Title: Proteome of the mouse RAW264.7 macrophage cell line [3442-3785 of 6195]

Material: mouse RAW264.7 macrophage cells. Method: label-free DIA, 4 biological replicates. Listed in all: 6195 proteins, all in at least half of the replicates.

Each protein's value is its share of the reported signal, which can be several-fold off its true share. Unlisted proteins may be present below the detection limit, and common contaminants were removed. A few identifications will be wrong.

Crtc2 (CREB-regulated transcription coactivator 2): 16 ppm; Dph7 (Diphthine methyltransferase): 16 ppm; Camk1d (Calcium/calmodulin-dependent protein kinase type 1D): 16 ppm; Jmjd1c (Probable JmjC domain-containing histone demethylation protein 2C): 16 ppm; Patl1 (Protein PAT1 homolog 1): 16 ppm; Exoc8 (Exocyst complex component 8): 16 ppm; Pml (Protein PML): 16 ppm; Cwf19l1 (CWF19-like protein 1): 16 ppm; Ints11 (Integrator complex subunit 11): 16 ppm; Stk26/Stk24 (Serine/threonine-protein kinase 26): 16 ppm; Irf2 (Interferon regulatory factor 2): 16 ppm; Q6PIU9 (Uncharacterized protein FLJ45252 homolog): 16 ppm; Morc3 (MORC family CW-type zinc finger protein 3): 16 ppm; Ubqln4 (Ubiquilin-4): 16 ppm.
Notch2 (Neurogenic locus notch homolog protein 2): 16 ppm; Scaf4 (SR-related and CTD-associated factor 4): 16 ppm; Tnfaip2 (Tumor necrosis factor alpha-induced protein 2): 16 ppm; Itgb5 (Integrin beta-5): 16 ppm; Taf12 (Transcription initiation factor TFIID subunit 12): 16 ppm; Pdia5 (Protein disulfide-isomerase A5): 16 ppm; Sh3kbp1 (SH3 domain-containing kinase-binding protein 1): 16 ppm; Phip (PH-interacting protein): 16 ppm; Lamtor2 (Ragulator complex protein LAMTOR2): 16 ppm; Tbck (TBC domain-containing protein kinase-like protein): 16 ppm; Tubgcp2 (Gamma-tubulin complex component 2): 16 ppm; Cog1 (Conserved oligomeric Golgi complex subunit 1): 16 ppm; Mafg (Transcription factor MafG): 16 ppm; Paip1 (Polyadenylate-binding protein-interacting protein 1): 16 ppm.
Tmem160 (Transmembrane protein 160): 16 ppm; Mapk9 (Mitogen-activated protein kinase 9): 16 ppm; Thg1l (Probable tRNA(His) guanylyltransferase): 16 ppm; Arfgap3 (ADP-ribosylation factor GTPase-activating protein 3): 16 ppm; Gtf3c1 (General transcription factor 3C polypeptide 1): 16 ppm; Carnmt1 (Carnosine N-methyltransferase): 16 ppm; Ddx51 (ATP-dependent RNA helicase DDX51): 16 ppm; Elmo2 (Engulfment and cell motility protein 2): 16 ppm; Isy1 (Pre-mRNA-splicing factor ISY1 homolog): 16 ppm; Ap3b2/Ap3b1 (AP-3 complex subunit beta-2): 15 ppm; Acss2 (Acetyl-coenzyme A synthetase, cytoplasmic): 15 ppm; Ints3 (Integrator complex subunit 3): 15 ppm; Snip1 (Smad nuclear-interacting protein 1): 15 ppm; Ggps1 (Geranylgeranyl pyrophosphate synthase): 15 ppm.
Mlf2 (Myeloid leukemia factor 2): 15 ppm; Ppp2r5e (Serine/threonine-protein phosphatase 2A 56 kDa regulatory subunit epsilon isoform): 15 ppm; Rnf2 (E3 ubiquitin-protein ligase RING2): 15 ppm; Ccdc12 (Coiled-coil domain-containing protein 12): 15 ppm; Apaf1 (Apoptotic protease-activating factor 1): 15 ppm; Wdr26 (WD repeat-containing protein 26): 15 ppm; Camkk2 (Calcium/calmodulin-dependent protein kinase kinase 2): 15 ppm; Ncapd3 (Condensin-2 complex subunit D3): 15 ppm; Flad1 (FAD synthase): 15 ppm; Ezh2 (Histone-lysine N-methyltransferase EZH2): 15 ppm; Pigt (GPI-anchor transamidase component PIGT): 15 ppm; Parp2 (Poly [ADP-ribose] polymerase 2): 15 ppm; Cenpc (Centromere protein C): 15 ppm; Cxxc1 (CXXC-type zinc finger protein 1): 15 ppm.
Eif4enif1 (Eukaryotic translation initiation factor 4E transporter): 15 ppm; Crot (Peroxisomal carnitine O-octanoyltransferase): 15 ppm; Foxk2 (Forkhead box protein K2): 15 ppm; Polb (DNA polymerase beta): 15 ppm; Trmt10c (tRNA methyltransferase 10 homolog C): 15 ppm; Tmed8 (Protein TMED8): 15 ppm; Ubac2 (Ubiquitin-associated domain-containing protein 2): 15 ppm; Agfg2 (Arf-GAP domain and FG repeat-containing protein 2): 15 ppm; Sp110 (Sp110 nuclear body protein): 15 ppm; Htt (Huntingtin): 15 ppm; Arhgap15 (Rho GTPase-activating protein 15): 15 ppm; Vrk2 (Serine/threonine-protein kinase VRK2): 15 ppm; Rbm4/Rbm4b (RNA-binding protein 4): 15 ppm; Cbx8 (Chromobox protein homolog 8): 15 ppm.
Slc12a4 (Solute carrier family 12 member 4): 15 ppm; Dhodh (Dihydroorotate dehydrogenase (quinone), mitochondrial): 15 ppm; Eepd1 (Endonuclease/exonuclease/phosphatase family domain-containing protein 1): 15 ppm; Nadk2 (NAD kinase 2, mitochondrial): 15 ppm; Ube2r2 (Ubiquitin-conjugating enzyme E2 R2): 15 ppm; Nrm (Nurim): 15 ppm; D17h6s53e (Uncharacterized protein C6orf47 homolog): 15 ppm; Exosc3 (Exosome complex component RRP40): 15 ppm; Camk2g (Calcium/calmodulin-dependent protein kinase type II subunit gamma): 15 ppm; Rabgef1 (Rab5 GDP/GTP exchange factor): 15 ppm; Cul2 (Cullin-2): 15 ppm; Bcl2l1 (Bcl-2-like protein 1): 15 ppm; Clk3 (Dual specificity protein kinase CLK3): 15 ppm; Mcrip1 (Mapk-regulated corepressor-interacting protein 1): 15 ppm.
Hdhd5 (Haloacid dehalogenase-like hydrolase domain-containing 5): 15 ppm; Tcf25 (Ribosome quality control complex subunit TCF25): 15 ppm; Glul (Glutamine synthetase): 15 ppm; Ppif (Peptidyl-prolyl cis-trans isomerase F, mitochondrial): 15 ppm; Hip1 (Huntingtin-interacting protein 1): 15 ppm; Sbf1 (Myotubularin-related protein 5): 15 ppm; Akap9 (A-kinase anchor protein 9): 15 ppm; Setd7 (Histone-lysine N-methyltransferase SETD7): 15 ppm; Znhit6 (Box C/D snoRNA protein 1): 15 ppm; Calm1/Calm2/Calm3 (Calmodulin-1): 15 ppm; Rsbn1 (Lysine-specific demethylase 9): 15 ppm; Mtif3 (Translation initiation factor IF-3, mitochondrial): 15 ppm; Rabggtb (Geranylgeranyl transferase type-2 subunit beta): 15 ppm; Actr10 (Actin-related protein 10): 15 ppm.
Vars2 (Valine--tRNA ligase, mitochondrial): 15 ppm; Lin7b/Lin7c/Lin7a (Protein lin-7 homolog B): 15 ppm; Aim2 (Interferon-inducible protein AIM2): 15 ppm; Jak1 (Tyrosine-protein kinase JAK1): 15 ppm; Noa1 (Nitric oxide-associated protein 1): 15 ppm; Stat2 (Signal transducer and activator of transcription 2): 15 ppm; Rpp40 (Ribonuclease P protein subunit p40): 15 ppm; Trafd1 (TRAF-type zinc finger domain-containing protein 1): 15 ppm; Gabpb2 (GA-binding protein subunit beta-2): 15 ppm; Cln3 (Battenin): 15 ppm; Ttc5 (Tetratricopeptide repeat protein 5): 15 ppm; Plekha1 (Pleckstrin homology domain-containing family A member 1): 15 ppm; Slc44a2 (Choline transporter-like protein 2): 15 ppm; Uqcc5 (Ubiquinol-cytochrome c reductase complex assembly factor 5): 15 ppm.
Pogz (Pogo transposable element with ZNF domain): 15 ppm; Dido1 (Death-inducer obliterator 1): 15 ppm; Eral1 (GTPase Era, mitochondrial): 15 ppm; Ints4 (Integrator complex subunit 4): 15 ppm; Galt (Galactose-1-phosphate uridylyltransferase): 15 ppm; Ttc9c (Tetratricopeptide repeat protein 9C): 15 ppm; Ndufaf5 (Arginine-hydroxylase NDUFAF5, mitochondrial): 15 ppm; Xrcc6 (X-ray repair cross-complementing protein 6): 15 ppm; Stau1 (Double-stranded RNA-binding protein Staufen homolog 1): 15 ppm; Tex30 (Testis-expressed protein 30): 15 ppm; Glipr1 (Glioma pathogenesis-related protein 1): 15 ppm; Vps72 (Vacuolar protein sorting-associated protein 72 homolog): 15 ppm; Fto (Alpha-ketoglutarate-dependent dioxygenase FTO): 14 ppm; Xpo7 (Exportin-7): 14 ppm.
Adar (Double-stranded RNA-specific adenosine deaminase): 14 ppm; Saal1 (Protein SAAL1): 14 ppm; Exoc7 (Exocyst complex component 7): 14 ppm; Cdkn1a (Cyclin-dependent kinase inhibitor 1): 14 ppm; Cpt1a (Carnitine O-palmitoyltransferase 1, liver isoform): 14 ppm; Prkch (Protein kinase C eta type): 14 ppm; Cuedc2 (CUE domain-containing protein 2): 14 ppm; Ncdn (Neurochondrin): 14 ppm; Dnajc17 (DnaJ homolog subfamily C member 17): 14 ppm; Etv3 (ETS translocation variant 3): 14 ppm; Dnajb12 (DnaJ homolog subfamily B member 12): 14 ppm; Ell (RNA polymerase II elongation factor ELL): 14 ppm; Itsn1 (Intersectin-1): 14 ppm; Arl1 (ADP-ribosylation factor-like protein 1): 14 ppm.
Syf2 (Pre-mRNA-splicing factor SYF2): 14 ppm; Meaf6 (Chromatin modification-related protein MEAF6): 14 ppm; Acsf3 (Malonate--CoA ligase ACSF3, mitochondrial): 14 ppm; Mt2 (Metallothionein-2): 14 ppm; Foxp1 (Forkhead box protein P1): 14 ppm; Bpnt2 (Golgi-resident adenosine 3',5'-bisphosphate 3'-phosphatase): 14 ppm; Mtif2 (Translation initiation factor IF-2, mitochondrial): 14 ppm; Thada (tRNA (32-2'-O)-methyltransferase regulator THADA): 14 ppm; Tmem106b (Transmembrane protein 106B): 14 ppm; Efr3a (Protein EFR3 homolog A): 14 ppm; Nmi (N-myc-interactor): 14 ppm; Yju2 (Splicing factor YJU2): 14 ppm; Trip4 (Activating signal cointegrator 1): 14 ppm; Mnat1 (CDK-activating kinase assembly factor MAT1): 14 ppm.
Fxn (Frataxin, mitochondrial): 14 ppm; Washc3 (WASH complex subunit 3): 14 ppm; Smpd4 (Sphingomyelin phosphodiesterase 4): 14 ppm; Shcbp1 (SHC SH2 domain-binding protein 1): 14 ppm; Ppip5k1/Ppip5k2 (Inositol hexakisphosphate and diphosphoinositol-pentakisphosphate kinase 1): 14 ppm; Mrpl33 (Large ribosomal subunit protein bL33m): 14 ppm; Nudcd1 (NudC domain-containing protein 1): 14 ppm; Tma16 (Translation machinery-associated protein 16): 14 ppm; Heatr6 (HEAT repeat-containing protein 6): 14 ppm; Pi4kb (Phosphatidylinositol 4-kinase beta): 14 ppm; Sfr1 (Swi5-dependent recombination DNA repair protein 1 homolog): 14 ppm; Col4a1 (Collagen alpha-1(IV) chain): 14 ppm; Szrd1 (SUZ RNA-binding domain-containing): 14 ppm; Pik3r4 (Phosphoinositide 3-kinase regulatory subunit 4): 14 ppm.
Map4k4 (Mitogen-activated protein kinase kinase kinase kinase 4): 14 ppm; Dtd1 (D-aminoacyl-tRNA deacylase 1): 14 ppm; Bag1 (BAG family molecular chaperone regulator 1): 14 ppm; Chp1 (Calcineurin B homologous protein 1): 14 ppm; Setd1a (Histone-lysine N-methyltransferase SETD1A): 14 ppm; Igsf6 (Immunoglobulin superfamily member 6): 14 ppm; Qsox2 (Sulfhydryl oxidase 2): 14 ppm; Eef1akmt4 (EEF1A lysine methyltransferase 4): 14 ppm; Nop9 (Nucleolar protein 9): 14 ppm; Rpp30 (Ribonuclease P protein subunit p30): 14 ppm; Ccdc134 (Coiled-coil domain-containing protein 134): 14 ppm; Mzt2 (Mitotic-spindle organizing protein 2): 14 ppm; Nit1 (Deaminated glutathione amidase): 14 ppm; Lpcat1 (Lysophosphatidylcholine acyltransferase 1): 14 ppm.
Dhrsx (Polyprenol dehydrogenase): 14 ppm; Dnttip1 (Deoxynucleotidyltransferase terminal-interacting protein 1): 14 ppm; Dhx33 (ATP-dependent RNA helicase DHX33): 14 ppm; Pbxip1 (Pre-B-cell leukemia transcription factor-interacting protein 1): 14 ppm; Slc27a4 (Long-chain fatty acid transport protein 4): 14 ppm; Rwdd1 (RWD domain-containing protein 1): 14 ppm; Dohh (Deoxyhypusine hydroxylase): 14 ppm; Dctn3 (Dynactin subunit 3): 14 ppm; Qtrt2 (Queuine tRNA-ribosyltransferase accessory subunit 2): 14 ppm; Ccdc91 (Coiled-coil domain-containing protein 91): 14 ppm; Ebp (3-beta-hydroxysteroid-Delta(8),Delta(7)-isomerase): 14 ppm; Adissp (Adipose-secreted signaling protein): 14 ppm; Rabep2 (Rab GTPase-binding effector protein 2): 14 ppm; Hsdl1 (Inactive hydroxysteroid dehydrogenase-like protein 1): 14 ppm.
Sfswap (Splicing factor, suppressor of white-apricot homolog): 14 ppm; Slc29a1 (Equilibrative nucleoside transporter 1): 14 ppm; Ptp4a1 (Protein tyrosine phosphatase type IVA 1): 14 ppm; Nipbl (Nipped-B-like protein): 14 ppm; Gltp (Glycolipid transfer protein): 14 ppm; Cript (Cysteine-rich PDZ-binding protein): 14 ppm; Timm23 (Mitochondrial import inner membrane translocase subunit Tim23): 14 ppm; Dnajb14 (DnaJ homolog subfamily B member 14): 14 ppm; Tbce (Tubulin-specific chaperone E): 14 ppm; Carm1 (Histone-arginine methyltransferase CARM1): 14 ppm; Chmp7 (Charged multivesicular body protein 7): 14 ppm; Kif4 (Chromosome-associated kinesin KIF4): 14 ppm; Qrich1 (Transcriptional regulator QRICH1): 14 ppm; Shq1 (Protein SHQ1 homolog): 14 ppm.
Helz2 (3'-5' exoribonuclease HELZ2): 14 ppm; Dhx8 (ATP-dependent RNA helicase DHX8): 13 ppm; Ncor1 (Nuclear receptor corepressor 1): 13 ppm; Nudt16 (U8 snoRNA-decapping enzyme): 13 ppm; Mocs3 (Adenylyltransferase and sulfurtransferase MOCS3): 13 ppm; Slc16a10 (Monocarboxylate transporter 10): 13 ppm; Kcmf1 (E3 ubiquitin-protein ligase KCMF1): 13 ppm; Asap1 (Arf-GAP with SH3 domain, ANK repeat and PH domain-containing protein 1): 13 ppm; Elp5 (Elongator complex protein 5): 13 ppm; Orc2 (Origin recognition complex subunit 2): 13 ppm; Rbis (Ribosomal biogenesis factor): 13 ppm; Akt1s1 (Proline-rich AKT1 substrate 1): 13 ppm; Mrgbp (MRG/MORF4L-binding protein): 13 ppm; Dnm3 (Dynamin-3): 13 ppm.
Lrba (Lipopolysaccharide-responsive and beige-like anchor protein): 13 ppm; Cic (Protein capicua homolog): 13 ppm; Reep4 (Receptor expression-enhancing protein 4): 13 ppm; Pinx1 (PIN2/TERF1-interacting telomerase inhibitor 1): 13 ppm; Wdr62 (WD repeat-containing protein 62): 13 ppm; Dnmt3a (DNA (cytosine-5)-methyltransferase 3A): 13 ppm; Sppl2a (Signal peptide peptidase-like 2A): 13 ppm; Znf330 (Zinc finger protein 330): 13 ppm; Tbc1d4 (TBC1 domain family member 4): 13 ppm; Ezh1/Ezh2 (Histone-lysine N-methyltransferase EZH1): 13 ppm; Gmfg (Glia maturation factor gamma): 13 ppm; Acyp1 (Acylphosphatase-1): 13 ppm; Exoc5 (Exocyst complex component 5): 13 ppm; Mtg1 (Mitochondrial ribosome-associated GTPase 1): 13 ppm.
Nars2 (Asparaginyl-tRNA synthetase): 13 ppm; Gpalpp1 (GPALPP motifs-containing protein 1): 13 ppm; Vps41 (Vacuolar protein sorting-associated protein 41 homolog): 13 ppm; Vps35l (VPS35 endosomal protein-sorting factor-like): 13 ppm; Sdf4 (45 kDa calcium-binding protein): 13 ppm; Man2c1 (Alpha-mannosidase 2C1): 13 ppm; Bud13 (BUD13 homolog): 13 ppm; Septin6 (Septin-6): 13 ppm; Zzef1 (Zinc finger ZZ-type and EF-hand domain-containing protein 1): 13 ppm; Nsun4 (5-cytosine rRNA methyltransferase NSUN4): 13 ppm; Hectd1 (E3 ubiquitin-protein ligase HECTD1): 13 ppm; Fndc3b (Fibronectin type III domain-containing protein 3B): 13 ppm; Eif2d (Eukaryotic translation initiation factor 2D): 13 ppm; Ascc2 (Activating signal cointegrator 1 complex subunit 2): 13 ppm.
Usp16 (Ubiquitin carboxyl-terminal hydrolase 16): 13 ppm; Rhot2 (Mitochondrial Rho GTPase 2): 13 ppm; Casp7 (Caspase-7): 13 ppm; Gpr108 (Protein GPR108): 13 ppm; Stx16 (Syntaxin-16): 13 ppm; Pdcl3 (Phosducin-like protein 3): 13 ppm; Ccdc51 (Mitochondrial potassium channel): 13 ppm; Exosc7 (Exosome complex exonuclease RRP42): 13 ppm; Nme7 (Nucleoside diphosphate kinase homolog 7): 13 ppm; Scyl2 (SCY1-like protein 2): 13 ppm; Cetn3 (Centrin-3): 13 ppm; Ufsp2 (Ufm1-specific protease 2): 13 ppm; Rprd1a (Regulation of nuclear pre-mRNA domain-containing protein 1A): 13 ppm; Ppfibp1 (Liprin-beta-1): 13 ppm.
Ubxn6 (UBX domain-containing protein 6): 13 ppm; Polr2h (DNA-directed RNA polymerases I, II, and III subunit RPABC3): 13 ppm; Vps33b (Vacuolar protein sorting-associated protein 33B): 13 ppm; Stag1 (Cohesin subunit SA-1): 13 ppm; Degs1 (Sphingolipid delta(4)-desaturase DES1): 13 ppm; Cdc123 (Translation initiation factor eIF2 assembly protein): 13 ppm; Unc119b (Protein unc-119 homolog B): 13 ppm; Ncoa3 (Nuclear receptor coactivator 3): 13 ppm; Nfyb (Nuclear transcription factor Y subunit beta): 13 ppm; Trabd (TraB domain-containing protein): 13 ppm; Guk1 (Guanylate kinase): 13 ppm; Phf14 (PHD finger protein 14): 13 ppm; Hbs1l (HBS1-like protein): 13 ppm; Pggt1b (Geranylgeranyl transferase type-1 subunit beta): 13 ppm.
Slc38a10 (Solute carrier family 38 member 10): 13 ppm; Arfgef3 (Brefeldin A-inhibited guanine nucleotide-exchange protein 3): 13 ppm; Rnf7 (RING-box protein 2): 13 ppm; Ctps2 (CTP synthase 2): 13 ppm; Cbll1 (E3 ubiquitin-protein ligase Hakai): 13 ppm; Nudt16l1 (Tudor-interacting repair regulator protein): 13 ppm; Tbcd (Tubulin-specific chaperone D): 13 ppm; Ints10 (Integrator complex subunit 10): 13 ppm; Slc25a45 (Solute carrier family 25 member 45): 13 ppm; Timeless (Protein timeless homolog): 13 ppm; Tut7 (Terminal uridylyltransferase 7): 13 ppm; Srek1 (Splicing regulatory glutamine/lysine-rich protein 1): 13 ppm; Cdk12 (Cyclin-dependent kinase 12): 13 ppm; Med16 (Mediator of RNA polymerase II transcription subunit 16): 13 ppm.
Golga4 (Golgin subfamily A member 4): 13 ppm; Vcpkmt (Protein N-lysine methyltransferase METTL21D): 13 ppm; Nup42 (Nucleoporin NUP42): 13 ppm; Coq6 (Ubiquinone biosynthesis monooxygenase COQ6, mitochondrial): 13 ppm; Mecp2 (Methyl-CpG-binding protein 2): 13 ppm; Egln1 (Egl nine homolog 1): 13 ppm; Papola (Poly(A) polymerase alpha): 13 ppm; Ncaph2 (Condensin-2 complex subunit H2): 13 ppm; Slc4a7 (Sodium bicarbonate cotransporter 3): 12 ppm; Rnaset2a/Rnaset2b (Ribonuclease T2-A): 12 ppm; Taf9 (Transcription initiation factor TFIID subunit 9): 12 ppm; Cog4 (Conserved oligomeric Golgi complex subunit 4): 12 ppm; Asrgl1 (Isoaspartyl peptidase/L-asparaginase): 12 ppm; Nxt1 (NTF2-related export protein 1): 12 ppm.
Mgmt (Methylated-DNA--protein-cysteine methyltransferase): 12 ppm; Pik3r2 (Phosphatidylinositol 3-kinase regulatory subunit beta): 12 ppm; Ctdspl2 (CTD small phosphatase-like protein 2): 12 ppm; Ddx50 (ATP-dependent RNA helicase DDX50): 12 ppm; Tut1 (Speckle targeted PIP5K1A-regulated poly(A) polymerase): 12 ppm; Tmtc3 (Protein O-mannosyl-transferase TMTC3): 12 ppm; Coa7 (Cytochrome c oxidase assembly factor 7): 12 ppm; Utp23 (rRNA-processing protein UTP23 homolog): 12 ppm; Rsrc2 (Arginine/serine-rich coiled-coil protein 2): 12 ppm; Ppp4r3b (Serine/threonine-protein phosphatase 4 regulatory subunit 3B): 12 ppm; Prpf38b (Pre-mRNA-splicing factor 38B): 12 ppm; Pithd1 (PITH domain-containing protein 1): 12 ppm; Romo1 (Reactive oxygen species modulator 1): 12 ppm; Dock1 (Dedicator of cytokinesis protein 1): 12 ppm.
Setd6 (N-lysine methyltransferase SETD6): 12 ppm; Plcl2 (Inactive phospholipase C-like protein 2): 12 ppm; Lsm2 (U6 snRNA-associated Sm-like protein LSm2): 12 ppm; Phf23 (PHD finger protein 23): 12 ppm; Commd9 (COMM domain-containing protein 9): 12 ppm; Parp4 (Protein mono-ADP-ribosyltransferase PARP4): 12 ppm; Kif11 (Kinesin-like protein KIF11): 12 ppm; Mrpl49 (Large ribosomal subunit protein mL49): 12 ppm; Adgb (Androglobin): 12 ppm; Maea (E3 ubiquitin-protein transferase MAEA): 12 ppm; Xrcc5 (X-ray repair cross-complementing protein 5): 12 ppm; Sde2 (Splicing regulator SDE2): 12 ppm; Fam32a (Protein FAM32A): 12 ppm; Znf22 (Zinc finger protein 22): 12 ppm.
Spg7 (Mitochondrial inner membrane m-AAA protease component paraplegin): 12 ppm; Slc38a2 (Sodium-coupled neutral amino acid symporter 2): 12 ppm; Ankle2 (Ankyrin repeat and LEM domain-containing protein 2): 12 ppm; Cdc23 (Cell division cycle protein 23 homolog): 12 ppm; Sdhaf1 (Succinate dehydrogenase assembly factor 1, mitochondrial): 12 ppm; Sugp1 (SURP and G-patch domain-containing protein 1): 12 ppm; Erlec1 (Endoplasmic reticulum lectin 1): 12 ppm; Arhgap18 (Rho GTPase-activating protein 18): 12 ppm.